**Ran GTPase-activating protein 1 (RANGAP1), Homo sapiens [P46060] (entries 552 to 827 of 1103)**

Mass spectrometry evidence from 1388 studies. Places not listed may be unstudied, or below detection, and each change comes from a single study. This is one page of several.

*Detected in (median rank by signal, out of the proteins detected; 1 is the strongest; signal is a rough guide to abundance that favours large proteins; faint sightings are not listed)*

• VCaP cells  #1300 of 6300 (2 studies, 1200 to 1400)
• epidermal keratinocytes  #910 of 2900 (3 studies, 460 to 1200)
• blastocyst  #1300 of 5800 (1 study)
• CD3+ T cells  #930 of 3100 (1 study)
• jejunal enteroids  #1400 of 6700 (1 study)
• Purkinje cells  #980 of 3400 (1 study)
• monocyte-derived mature dendritic cells (Homo sapiens with Human alphaherpesvirus 2)  #1100 of 3900 (1 study)
• AMO-1 cells  #1100 of 3900 (2 studies, 400 to 1700)
• HPAF-II cells  #890 of 2700 (3 studies, 740 to 1000)
• iPSC-derived cardiomyocytes  #1200 of 4600 (8 studies, middle half 890 to 1500)
• ovarian carcinoma  #1100 of 4400 (1 study)
• prefrontal cortex  #1600 of 8500 (1 study)
• colon organoids  #1000 of 3300 (3 studies, 850 to 1200)
• HPDE cells  #870 of 2500 (1 study)
• naive B cells  #990 of 3300 (2 studies, 910 to 1100)
• myospheres  #860 of 2500 (1 study)
• HFE145 cells  #840 of 2400 (1 study)
• adrenal medulla  #850 of 2400 (1 study)
• OV81.2 cells  #1500 of 7200 (1 study)
• A549-ACE2 cells (Homo sapiens with Severe acute respiratory syndrome-related coronavirus)  #1300 of 5700 (1 study)
• SK-HEP-1 cells  #1000 of 3600 (1 study)
• HCC1937 cells  #1100 of 4100 (1 study)
• germinal vesicle oocytes  #1400 of 6000 (1 study)
• mature monocyte-derived dendritic cells (Homo sapiens with human herpesvirus 1)  #1100 of 3800 (1 study)
• melanoma  #1500 of 7300 (3 studies, 630 to 2100)
• HMy2.C1R cells  #1600 of 7700 (1 study)
• pelvis bone marrow  #1300 of 5500 (1 study)
• embryo  #620 of 1200 (1 study)
• RT-112 cells  #910 of 2600 (2 studies, 750 to 1100)
• Huh-7 Lunet cells  #930 of 2700 (1 study)
• pluripotent stem cell-derived neurons  #1100 of 4100 (1 study)
• breast  #1400 of 5900 (3 studies, 1300 to 2500)
• AML cells  #1400 of 5800 (4 studies, 260 to 1800)
• exocrine pancreas  #1400 of 5800 (2 studies)
• mature monocyte-derived dendritic cells  #1100 of 3800 (1 study)
• iPSC-derived midbrain progenitor cells  #1500 of 6700 (1 study)
• amniotic fluid cells  #950 of 2700 (1 study)
• granulosa cells  #1200 of 4000 (4 studies, 870 to 1200)
• breast tumor  #1200 of 4100 (7 studies, 840 to 1500)
• CD8+ T cells  #940 of 2600 (3 studies, 690 to 1000)
• pancreatic tumor epithelium  #1000 of 3200 (1 study)
• diffuse intrinsic pontine glioma cells  #940 of 2600 (1 study)
• NIH:OVCAR-3 cells  #1300 of 4900 (1 study)
• BT40 cells  #1300 of 4600 (1 study)
• HFF cells infected with parasites (Toxoplasma gondii with Homo sapiens)  #1200 of 4000 (1 study)
• monocytes  #1000 of 2900 (4 studies, 940 to 1200)
• differentiated neurons  #1100 of 3200 (1 study)
• UMRC-2 cells  #920 of 2400 (1 study)
• epidermis of skin equivalent  #1100 of 3700 (1 study)
• NCH82 cells  #960 of 2600 (1 study)
• pancreatic tumor  #1600 of 7600 (3 studies, 1600 to 2100)
• triple-negative breast cancer cells  #900 of 2300 (1 study)
• NUGC cells  #900 of 2200 (1 study)
• dermal fibroblasts  #1400 of 5300 (10 studies, middle half 980 to 1600)
• ovarian tumor  #1600 of 7300 (3 studies, 1200 to 1900)
• iPSC-derived midbrain dopaminergic neurons  #1600 of 6800 (2 studies, 1300 to 1800)
• kidney organoids  #1200 of 4200 (1 study)
• pancreatic β-like cell spheroids  #930 of 2400 (1 study)
• SW1463 cells  #1800 of 8600 (1 study)
• VL-17A cells  #1500 of 6100 (1 study)
• hepatic stellate cells  #1500 of 6400 (1 study)
• adipose-derived stem cells  #1100 of 3100 (1 study)
• brainstem  #1200 of 4000 (1 study)
• transplanted colon organoids  #1300 of 4700 (1 study)
• HD-MB03 cells  #1300 of 4300 (2 studies, 1200 to 1300)
• chronic lymphocytic leukemia cells  #1200 of 3800 (3 studies, 640 to 1200)
• primary hepatocytes  #1400 of 5400 (2 studies)
• lung  #1400 of 5300 (6 studies, 650 to 2500)
• HGEK-16 gingival keratinocytes (Homo sapiens with Aggregatibacter aphrophilus with Aggregatibacter actinomycetemcomitans)  #1100 of 3300 (1 study)
• KURAMOCHI cells  #1400 of 5100 (1 study)
• skin-derived mast cells  #1300 of 4100 (1 study)
• OVSAHO cells  #1400 of 5000 (1 study)
• lung adenocarcinoma cells  #1700 of 7100 (2 studies, 340 to 3000)
• monocyte-derived mature dendritic cells  #1200 of 3900 (1 study)
• monocyte-derived mature dendritic cells (Homo sapiens with Human alphaherpesvirus 1)  #1200 of 3900 (1 study)
• blood neutrophils  #1200 of 3900 (8 studies, middle half 830 to 1900)
• coronary artery smooth muscle cells  #1200 of 3600 (2 studies, 1100 to 1300)
• CFPAC-1 cells  #930 of 2200 (2 studies, 690 to 1200)
• B cells  #1100 of 2900 (3 studies, 950 to 1700)
• OV231 cells  #1700 of 7200 (1 study)
• cortical neurons  #940 of 2200 (1 study)
• Huh7 cells (Homo sapiens with Poliovirus)  #860 of 1800 (1 study)
• umbilical cord blood  #950 of 2200 (1 study)
• HCC38 cells  #630 of 960 (1 study)
• bone marrow mesenchymal progenitor cells  #1200 of 3500 (1 study)
• colorectal tumor  #1300 of 4000 (5 studies, 1200 to 2300)
• bone marrow plasma cells  #1400 of 4900 (2 studies, 1100 to 1800)
• cartilage chondrocytes  #1100 of 3100 (1 study)
• vertebra  #1600 of 5700 (1 study)
• bone marrow mesenchymal stromal cells  #1400 of 4800 (2 studies, 1400 to 1500)
• HGEK-16 gingival keratinocytes (Homo sapiens with Aggregatibacter aphrophilus)  #1200 of 3300 (1 study)
• MCF7-TR cells  #740 of 1300 (1 study)
• metastatic pancreatic ductal adenocarcinoma tumor  #1700 of 7000 (1 study)
• cultured adipocytes  #1600 of 6000 (1 study)
• stem cell-derived cardiomyocyte aggregates  #1300 of 4000 (1 study)
• SiHa cells  #800 of 1400 (1 study)
• oral squamous cell carcinoma  #1400 of 4600 (1 study)
• sputum  #1100 of 2600 (1 study)
• midbrain organoids  #1400 of 4400 (2 studies, 770 to 2100)
• maternal-fetal contact region  #740 of 1200 (1 study)
• UPMM2 cells  #1200 of 3000 (1 study)
• iPSC-derived macrophages  #1400 of 4500 (4 studies, 1100 to 1800)
• iPSC-derived cortical neurons  #1600 of 5500 (2 studies, 940 to 2200)
• monocytes (Homo sapiens with Zika virus)  #1200 of 2800 (1 study)
• patient-derived glioblastoma cells  #1400 of 4100 (1 study)
• skin  #1300 of 3600 (8 studies, middle half 1200 to 1800)
• HGEK-16 gingival keratinocytes  #1200 of 3100 (1 study)
• tonsil  #1500 of 5000 (1 study)
• HepaRG cells  #1100 of 2300 (2 studies, 1000 to 1100)
• frontal cortex  #1400 of 4100 (3 studies, 1400 to 3100)
• MKN45 cells  #1100 of 2400 (1 study)
• frontal lobe  #1200 of 3000 (1 study)
• monocyte-derived macrophages  #1700 of 5700 (7 studies, 780 to 2200)
• iPSC-derived neural stem cells (Homo sapiens with Dengue virus)  #860 of 1500 (1 study)
• skull bone marrow  #1500 of 4300 (1 study)
• colorectal adenoma  #1600 of 5200 (2 studies, 1500 to 1800)
• placenta  #1000 of 2100 (2 studies, 590 to 1500)
• SCC-25 cells  #1300 of 3300 (1 study)
• iPSC-derived neural stem cells  #880 of 1500 (1 study)
• pancreatic neuroendocrine neoplasm  #1900 of 7000 (1 study)
• kidney tubulointerstitium  #1900 of 6800 (1 study)
• tumor interstitial fluid  #1100 of 2200 (1 study)
• cardiac microtissue  #1300 of 3300 (1 study)
• pancreatic islets  #1600 of 4700 (3 studies, 1300 to 1600)
• aortic smooth muscle cells  #1700 of 5300 (1 study)
• liver spheroids  #1800 of 5900 (1 study)
• adipocytes  #1400 of 3700 (2 studies, 1100 to 1700)
• menstrual blood-derived mesenchymal stem cells  #840 of 1300 (1 study)
• liver metastasis  #2000 of 7000 (1 study)
• adrenal gland  #2000 of 6900 (2 studies, 1900 to 2000)
• choroid plexus organoids  #1900 of 6300 (1 study)
• temporal cortex  #1600 of 4800 (2 studies, 1200 to 2100)
• iPSC-derived microglia  #1900 of 6500 (3 studies, 820 to 2000)
• myotubes  #1200 of 2500 (3 studies, 970 to 1600)
• adipose tissue mast cells  #1300 of 3000 (1 study)
• HGEK-16 gingival keratinocytes (Homo sapiens with Aggregatibacter actinomycetemcomitans)  #1400 of 3300 (1 study)
• pelvis  #1800 of 5400 (1 study)
• prostate cancer organoids  #2000 of 7100 (1 study)
• LGG275 astrocytoma cells  #1800 of 5300 (1 study)
• hippocampus  #1600 of 4200 (3 studies, 1500 to 2100)
• cardiac fibroblasts  #1400 of 3200 (2 studies, 1000 to 1700)
• anterior lens capsule  #1800 of 5500 (1 study)
• epidermis  #1200 of 2200 (2 studies, 1000 to 1300)
• soleus muscle  #1900 of 5800 (1 study)
• esophagus  #1400 of 3400 (5 studies, 430 to 1500)
• SUIT-2.028 cells  #1000 of 1700 (1 study)
• MDA-MB-436 cells  #1000 of 1600 (1 study)
• prostate tumor xenograft  #960 of 1500 (1 study)
• esophageal epithelium  #1200 of 2500 (1 study)
• honeycomb cyst airway  #1500 of 3500 (1 study)
• cerebral cortex  #1800 of 5500 (5 studies, 1600 to 2500)
• intermediate monocytes  #1600 of 4100 (1 study)
• colon mucosa  #1500 of 3700 (4 studies, 1500 to 1900)
• HCA2 fibroblasts  #1100 of 2000 (1 study)
• subcutaneous adipose tissue  #1700 of 4800 (2 studies, 1300 to 2200)
• kidney cortex  #2000 of 6200 (1 study)
• ventricular zone  #1300 of 2600 (1 study)
• heart left ventricle  #2100 of 6800 (2 studies, 1900 to 2300)
• iPSC-derived neural stem cells (Homo sapiens with Zika virus)  #990 of 1500 (1 study)
• H1944 cells  #1300 of 2700 (1 study)
• intervertebral disc  #960 of 1400 (1 study)
• premotor cortex  #1600 of 3700 (1 study)
• vertebra bone marrow  #1900 of 5400 (1 study)
• kidney tubules  #1800 of 5000 (1 study)
• NUGC-4 cells  #1300 of 2300 (1 study)
• C3A cells  #1500 of 3400 (1 study)
• right atrium  #1900 of 5200 (2 studies, 1500 to 2300)
• H292 cells  #1100 of 1700 (1 study)
• gingival crevicular fluid (Homo sapiens with microbial community)  #1300 of 2500 (1 study)
• pancreatic ductal adenocarcinoma xenograft (Homo sapiens with Mus musculus)  #1400 of 2800 (1 study)
• pancreas  #2000 of 5400 (4 studies, 1100 to 2200)
• articular chondrocytes  #2300 of 7200 (1 study)
• dorsolateral prefrontal cortex  #1400 of 2800 (1 study)
• neutrophils  #1400 of 2900 (5 studies, 320 to 2200)
• glioblastoma tumor  #1500 of 3100 (1 study)
• skin mast cells  #1500 of 2900 (1 study)
• colon  #1800 of 4400 (6 studies, 930 to 2700)
• nasal mucosa  #1700 of 4000 (1 study)
• colon submucosa/wall  #1500 of 3000 (1 study)
• pheochromocytoma cells  #1700 of 3600 (1 study)
• cardiac organoids  #2000 of 5200 (2 studies, 1900 to 2100)
• iPSC-derived endothelial cells  #2300 of 6700 (1 study)
• sperm  #2000 of 5000 (5 studies, 750 to 2400)
• CD8+ T cell clones  #1500 of 2800 (1 study)
• exocrine pancreas parenchyma  #2200 of 5900 (1 study)
• macrophages  #1700 of 3600 (2 studies, 1700 to 1800)
• jejunal mucosa  #2300 of 6400 (1 study)
• white matter  #1700 of 3600 (3 studies, 1300 to 2000)
• pancreatic tumor stroma  #1300 of 1900 (1 study)
• endometrium  #1800 of 4000 (1 study)
• colon goblet cells  #2400 of 6800 (1 study)
• skull  #2100 of 5100 (1 study)
• jejunal enterocytes  #2300 of 6200 (1 study)
• hepatocyte-like cells  #1700 of 3300 (1 study)
• IMR-32 cells  #1700 of 3200 (1 study)
• urinary bladder  #2000 of 4600 (1 study)
• ascending colon  #1400 of 2300 (1 study)
• olfactory mucosa  #1700 of 3300 (1 study)
• trigeminal ganglion  #1400 of 2300 (1 study)
• blood platelets  #1900 of 4100 (1 study)
• motor cortex  #1700 of 3000 (1 study)
• cortical plate  #1500 of 2600 (1 study)
• perirhinal cortex  #2100 of 4900 (1 study)
• low-grade serous ovarian cancer cells  #1800 of 3400 (1 study)
• CA1 region of hippocampus  #2300 of 5300 (1 study)
• platelets  #1800 of 3300 (2 studies, 1600 to 2000)
• nasal epithelium ALI culture (Homo sapiens with Severe acute respiratory syndrome coronavirus 2)  #2000 of 4300 (1 study)
• meninges  #1700 of 3100 (1 study)
• pancreatic stroma  #2300 of 5300 (1 study)
• ileum  #1900 of 3500 (1 study)
• cerebellum  #1900 of 3700 (4 studies, 1400 to 2500)
• liver  #2200 of 4800 (18 studies, middle half 2100 to 2600)
• thyroid gland  #2000 of 4100 (2 studies, 1900 to 2200)
• parietal cortex  #1900 of 3700 (1 study)
• hepatocytes  #2100 of 4300 (6 studies, 1700 to 2700)
• hepatic progenitor cells  #1900 of 3400 (1 study)
• left atrium  #2300 of 5300 (1 study)
• entorhinal cortex  #2200 of 4800 (1 study)
• brain  #2400 of 5700 (2 studies, 1900 to 3000)
• olfactory bulb  #1900 of 3300 (1 study)
• paraganglioma  #2000 of 3500 (1 study)
• stratum corneum  #2000 of 3500 (1 study)
• brown adipocytes  #1800 of 3100 (1 study)
• PEO1 cells  #2700 of 6300 (1 study)
• nasal epithelium ALI culture  #2200 of 4300 (1 study)
• alveolar type 2 epithelial cells  #1700 of 2600 (1 study)
• tear fluid  #2000 of 3200 (2 studies, 1900 to 2000)
• circulating osteoprogenitor cells  #1800 of 2900 (1 study)
• melanoma tumor  #1800 of 2700 (1 study)
• hepatocyte spheroids  #2000 of 3200 (3 studies, 1700 to 2200)
• teratoma  #2000 of 3400 (1 study)
• epithelium overlying fibroblastic foci  #1800 of 2500 (1 study)
• small airway  #1800 of 2600 (1 study)
• kidney  #2300 of 4200 (4 studies, 1500 to 2700)
• spleen  #2100 of 3200 (1 study)
• bronchoalveolar lavage fluid  #2500 of 4600 (1 study)
• temporal lobe  #2300 of 3800 (1 study)
• left ventricle  #2800 of 5600 (4 studies, 2500 to 3700)
• interventricular septum  #2800 of 5400 (1 study)
• occipital cortex  #2400 of 3800 (1 study)
• carotid atherosclerotic plaque  #2600 of 4400 (1 study)
• craniopharyngioma  #2300 of 3600 (1 study)
• bile duct  #2700 of 4600 (1 study)
• myocardium  #3100 of 6000 (1 study)
• proximal tubular epithelial cells  #3200 of 6400 (1 study)
• intracellular in epithelial cells (Pseudomonas aeruginosa with Homo sapiens)  #2600 of 4200 (1 study)
• substantia nigra  #2900 of 5000 (2 studies, 2900 to 3000)
• intestinal organoid monolayers (Homo sapiens with microbial community)  #3300 of 6300 (1 study)
• high-grade glioma  #2900 of 4600 (1 study)
• skeletal muscle  #3200 of 4900 (2 studies, 3000 to 3500)
• thoracic aorta  #3900 of 6800 (1 study)

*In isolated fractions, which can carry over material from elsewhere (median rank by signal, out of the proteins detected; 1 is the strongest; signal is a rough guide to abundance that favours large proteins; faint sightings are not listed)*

• fibroblasts, cytosol  #220 of 6100 (1 study)
• IMR-90 cells, insoluble fraction  #270 of 7300 (1 study)
• fibroblasts, cytosol (Homo sapiens with Murine respirovirus)  #250 of 5900 (1 study)
• HEK293 cells, chromatin  #220 of 4500 (1 study)
• HEK293 cells, soluble fraction  #220 of 4300 (1 study)
• HEK293T cells, microsomes  #270 of 6400 (1 study)
• rhabdomyosarcoma cells, membranes  #240 of 4500 (1 study)
• BEAS-2B cells, nucleus  #210 of 3600 (1 study)
• PC-3 cells, membranes  #260 of 4600 (1 study)
• foreskin fibroblasts, nucleus  #280 of 4500 (1 study)
• HEK293F cells, nucleus  #300 of 5100 (1 study)
• HEK293 cells, cytosol  #250 of 3500 (1 study)
• HCT116 cells, nucleus  #300 of 3500 (3 studies, 240 to 600)
• naive pluripotent stem cells, chromatin  #380 of 5600 (1 study)
• MDA-MB-231 cells, nucleus  #340 of 4600 (1 study)
• KBM-7 cells, chromatin  #310 of 3200 (1 study)
• fibroblasts, nucleus (Homo sapiens with Murine respirovirus)  #490 of 6600 (1 study)
• Huh7 cells, cytoplasm  #480 of 5700 (1 study)
• myoblasts, membranes  #350 of 3000 (1 study)
• HEK293 cells, Sarkosyl-soluble fraction  #370 of 3300 (1 study)
• fibroblasts, nucleus  #520 of 6600 (1 study)
• HL-60 cells, nucleus  #260 of 1600 (2 studies, 130 to 390)
• colorectal cancer cell lines, culture medium  #420 of 4100 (1 study)
• pancreatic cancer cell lines, culture medium  #420 of 4100 (1 study)
• K562 cells, NP-40-soluble fraction  #500 of 5400 (1 study)